**Solute carrier family 15 member 1 (SLC15A1), Homo sapiens**

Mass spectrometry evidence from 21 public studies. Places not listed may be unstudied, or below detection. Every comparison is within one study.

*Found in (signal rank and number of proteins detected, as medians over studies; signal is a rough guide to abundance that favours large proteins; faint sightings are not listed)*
* organotypic epidermis; no. 1000 of 6700 (1 study)
* 3D intestinal model; no. 500 of 1100 (1 study)
* amniotic fluid; no. 680 of 1700 (2 studies, 540 to 820)
* jejunal enterocytes; no. 1700 of 6200 (1 study)
* terminal ileum; no. 990 of 1500 (1 study)
* jejunal mucosa; no. 2400 of 6400 (1 study)
* intestinal organoid monolayers (Homo sapiens with microbial community); no. 2400 of 6300 (1 study)
* AsPC-1 cells; no. 2500 of 6700 (1 study)
* colon organoids; no. 2800 of 7500 (1 study)
* sperm; no. 2600 of 5000 (1 study)
* pancreatic duct-like organoids; no. 2400 of 4200 (1 study)
* Caco-2 cells (Homo sapiens with Severe acute respiratory syndrome coronavirus 2); no. 2700 of 5200 (1 study)
* skin organoid epidermis; no. 3300 of 7100 (1 study)
* liver; no. 3000 of 4600 (1 study)

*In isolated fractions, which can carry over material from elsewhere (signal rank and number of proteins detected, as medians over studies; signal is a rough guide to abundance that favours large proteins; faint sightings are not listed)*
* amniotic fluid, extracellular vesicles; no. 320 of 3400 (3 studies, 79 to 340)

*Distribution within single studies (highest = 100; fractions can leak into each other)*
* pancreas cancer cell lines 100, haematopoietic and lymphoid cancer cell lines 78, prostate cancer cell lines 42, urinary tract cancer cells 34, down to thyroid cancer cells 20
* Caco-2 cells membranes 100
* AsPC-1 cells 100, HPAC cells 4

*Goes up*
* day 11 of differentiation vs day 0 iPSCs — human Ff-I01 iPSCs differentiated into hepatocyte-like cells in 2D culture — 3.5-fold (n=3)
* day 13 of differentiation vs day 0 iPSCs — human Ff-I01 iPSCs differentiated into hepatocyte-like cells in 2D culture — 45-fold (n=3)
* day 21 of differentiation vs day 0 iPSCs — human Ff-I01 iPSCs differentiated into hepatocyte-like cells in 2D culture — 23-fold (n=3)
* apical-out suspension culture vs Matrigel culture, both in differentiation medium for 6 days — human jejunal enteroids derived from adult stem cells — 34-fold (n=4)

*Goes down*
* term vs second trimester gestation — extracellular vesicles isolated from human amniotic fluid — 23-fold (n=6)
* PNPLA3-I148M vs wild-type PNPLA3 — human Hep3B hepatoma cells with endogenous PNPLA3 (HiBiT-tagged) — 1.4-fold (n=8)
* PNPLA3-I148M vs wild-type PNPLA3, both treated with oleic acid for 16 h — human Hep3B hepatoma cells with endogenous PNPLA3 (HiBiT-tagged) — 1.4-fold (n=8)